Escherichia coli treF Cytoplasmic trehalase

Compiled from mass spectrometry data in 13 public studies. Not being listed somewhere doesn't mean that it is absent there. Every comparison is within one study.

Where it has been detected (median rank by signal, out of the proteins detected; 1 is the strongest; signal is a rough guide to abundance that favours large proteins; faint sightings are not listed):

- cultured cells  no. 1100 of 2200 (8 studies, middle half 810 to 1400)

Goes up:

- fur deletion vs wild type, anaerobic growth [uropathogenic Escherichia coli CFT073 cells grown in MOPS glucose minimal medium]: 1.7× (n=3)
- fur deletion vs wild type, aerobic growth [Escherichia coli K-12 MG1655 cells grown in MOPS glucose minimal medium]: 1.9× (n=3)
- aerobic vs anaerobic growth, wild type [Escherichia coli K-12 MG1655 cells grown in MOPS glucose minimal medium]: 1.9× (n=3)
- exponential phase vs lag phase [Escherichia coli K-12 DH5α cells grown in M9LB medium]: 1.5× (n=3)
- sdsR deletion vs wild type [Escherichia coli K-12 MG1655 cells grown in Gutnick minimal medium and nitrogen-starved for 24 h]: 1.6× (n=3)
- tolC ybjP double deletion vs wild type, exponential phase [Escherichia coli BW25113 cells grown in Mueller Hinton broth, exponential phase]: quantified only in ΔtolC ΔybjP exponential (n=3)

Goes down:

- editing-deficient IleRS vs wild-type IleRS, both with clpB deletion and valine added [Escherichia coli K-12 cells]: 3.4× (n=4)
- valine added vs no addition, editing-deficient IleRS with clpB deletion [Escherichia coli K-12 cells]: 2.9× (n=4)
- norvaline added vs no addition, editing-deficient IleRS with clpB deletion [Escherichia coli K-12 cells]: 2.5× (n=4)
- valine added vs no addition, editing-deficient IleRS [Escherichia coli K-12 cells]: 2.1× (n=4)
- norvaline added vs no addition, editing-deficient IleRS [Escherichia coli K-12 cells]: 3.4× (n=4)
- hfq deletion vs wild type [Escherichia coli K-12 MG1655 cells grown in Gutnick minimal medium and nitrogen-starved for 24 h]: 4× (n=3)
- evolved K4Me1 vs K4e parental strain, during mevalonate production [engineered formatotrophic Escherichia coli K4 strains carrying the mevalonate pathway plasmid]: 3.1× (n=4)
- K4M* strain vs K4e parental strain [engineered formatotrophic Escherichia coli K4 strains]: 2.5× (n=3)
- evolved K4Me1 vs K4e parental strain [engineered formatotrophic Escherichia coli K4 strains]: 17× (n=3)
- evolved K4Me2 vs K4e parental strain [engineered formatotrophic Escherichia coli K4 strains]: 20× (n=3)
- glucose plus casamino acids vs glucose only, strain LY177 [Escherichia coli cells grown in M9 minimal medium]: 2.2× (n=3)
- 0.5 mM IPTG vs no IPTG, phaB plasmid [engineered E. coli strain MX203 cultures]: 1.7× (n=3)